**LANCL3, LanC-like protein 3, Homo sapiens**

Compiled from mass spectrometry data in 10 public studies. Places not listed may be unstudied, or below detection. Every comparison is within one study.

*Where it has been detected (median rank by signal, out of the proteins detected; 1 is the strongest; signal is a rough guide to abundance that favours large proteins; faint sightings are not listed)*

* blood platelets | no. 2800 of 4100 (1 study)
* cerebral organoids | no. 3700 of 6100 (1 study)
* midbrain organoids | no. 3800 of 6300 (1 study)
* H460 cells | no. 4300 of 6500 (1 study)

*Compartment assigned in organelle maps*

* cytosol | iNeurons

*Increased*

* late basophilic stage vs proerythroblast/early basophilic stage [FACS-sorted erythroid cells from in vitro differentiation of human CD34+ hematopoietic stem and progenitor cells]: 3× (n=4)
* polychromatophilic stage vs late basophilic stage [FACS-sorted erythroid cells from in vitro differentiation of human CD34+ hematopoietic stem and progenitor cells]: 1.8× (n=4)
* 5 µM FRB44 vs untreated [patient-derived GNS166 glioma stem cells cultured as adherent neural stem cell cultures]: quantified only in FRB44 (n=4)
* 5 µM FRB56 vs untreated [patient-derived GNS166 glioma stem cells cultured as adherent neural stem cell cultures]: quantified only in FRB56 (n=4)
* day 14 of neuronal induction vs undifferentiated iPSCs [human iPSC-derived cells carrying doxycycline-inducible NGN2, cultured feeder-free]: quantified only in Day 14 neurons (n=3)
* day 14 of neuronal differentiation vs undifferentiated iPSCs [human KOLF2.1J iPSCs differentiated into neurons in culture]: 15× (n=5)
* day 21 of neuronal differentiation vs undifferentiated iPSCs [human KOLF2.1J iPSCs differentiated into neurons in culture]: 99× (n=5)
* day 28 of neuronal differentiation vs undifferentiated iPSCs [human KOLF2.1J iPSCs differentiated into neurons in culture]: 170× (n=5)

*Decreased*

* differentiation for 10 days vs undifferentiated, wild type [human SH-SY5Y neuroblastoma cells]: quantified only in WT undifferentiated (n=3)